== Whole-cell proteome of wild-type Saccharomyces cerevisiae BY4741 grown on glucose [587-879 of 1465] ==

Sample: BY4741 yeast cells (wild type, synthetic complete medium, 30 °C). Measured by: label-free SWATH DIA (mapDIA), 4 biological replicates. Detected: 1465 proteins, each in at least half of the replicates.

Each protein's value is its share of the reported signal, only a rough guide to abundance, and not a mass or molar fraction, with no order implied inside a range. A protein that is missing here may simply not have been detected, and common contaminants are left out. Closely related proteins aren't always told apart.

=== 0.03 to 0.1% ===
2/YGL245W/reverse_YLR309C
2/YJR009C/YJL052W
2/YLR342W/YGR032W
2/YML026C/YDR450W
2/YOR153W/YDR406W
AAH1
AIM24
ARO10
ARX1
ATP5
ATP7
BDH1
CHC1
CIT2
COX6
CRM1
CSR1
DPH5
DRE2
EGD1
EIS1
ERG27
ERP2
EXG1
FMP52
GIM5
GPX2
HEM15
HEM2
HFD1
HSP31
IDI1
LAP3
MTR4
NCE103
NHP6A
NHP6B
NIP7
NMA111
NOG2
PGM1
PHO13
PUS7
REE1
RHO3
RNR1
RPA49
RPL36A
SEC24
SEC4
SEC72
SHE10
SPN1
SSH1
TIF3
TIM44
TIM9
TOH1
TPS2
TSL1
TUM1
VAC8
VPS21
YHI9
YKR018C
YSA1

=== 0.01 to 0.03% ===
2/YEL054C/YDR418W
2/YER103W/YBL075C
2/YGR162W/YGL049C
2/YHR044C/YHR043C
2/YHR215W/YAR071W
2/YIL069C/YER074W
2/YKR003W/YHR001W
2/YMR104C/YKL126W
2/YMR105C/YKL127W
2/YNR034W/YCR073W-A
2/YNR070W/YDR011W
28/YPR158C-D/YPR158C-C/YPR137C-B/YPR137C
7/YNL284C-B/YNL284C-A/YMR046C/YMR045C/YD
AAP1
ACH1
AIM17
ALG9
ALO1
ALT1
ARG8
ARO3
ARP3
ATG42
ATP15
ATP16
BAT2
BFR2
BMS1
BNA5
CAF20
CCP1
CCR4
CDC21
CDC28
CDC3
CDC42
CDC53
CGI121
CIR1
CIS3
CKS1
CMK2
CMS1
COX4
CRN1
CUB1
CUE1
CUE5
CWP1
DBP10
DBP9
DCS1
DLD1
DLD2
DNM1
DSE4
DST1
DTD1
ECM29
EDE1
EMI2
EMP24
EMP47
ENP1
ERG26
ERG3
ETT1
EUG1
FMP41
FOL2
FSH3
GAS1
GCD6
GDA1
GFA1
GGA2
GNA1
GPP2
GSY2
GTT1
HAM1
HCH1
HEM1
HEM3
HGH1
HHO1
HOG1
HPA3
HSP78
HTZ1
HXT1
HYR1
ILV5
IMP4
IRC24
IST2
KEL3
KRE6
KTR3
LCB2
LOC1
LSB1
LSC2
LSM1
LSM12
LSM5
LYS9
MAS1
MDH2
MDM38
MDN1
MET3
MGE1
MGM101
MIC60
MMS2
MNN11
MRP1
MRPS35
MTD1
NCL1
NOC2
NOP10
NOP12
NPL6
NTH1
NUP57
OAC1
ODC2
PAA1
PCC1
PDH1
PDR5
PFD1
PGA3
PGM2
PHO8
PHO84
PHO86
PIM1
PIS1
PLB1
PMU1
PRC1
PRD1
PRE1
PRE4
PRS1
PRS2
PUP2
PUT2
PYK2
QCR7
QNS1
QRI1
RAS2
RBG1
RCN2
RLP7
RNQ1
RPA43
RPC10
RPC53
RPF2
RPL24B
RPP1B
RRB1
RRP12
RRP14
RVS161
SBA1
SCJ1
SCL1
SDH1
SDS22
SEC21
SEC61
SEC63
SHP1
SMD3
SNQ2
SOL2
SRB2
SRP40
SSE2
SSO2
SSP120
STT3
SUB1
SYP1
TCB1
TFS1
THO1
TIM11
TPD3
TPM1
TPM2
TPS3
TRM8
TRX3
TWF1
UBP1
UGA1
URA8
UTP15
UTP23
VTC2
YBL036C
YBR053C
YBR056W
YCK2
YET1
YGR054W
YGR130C
YJL068C
YKL033W-A
YLR413W
YME1
YML079W
YML131W
YMR027W
YNL015W
YNR021W
YOR283W
YPR127W
YPR172W
YRB2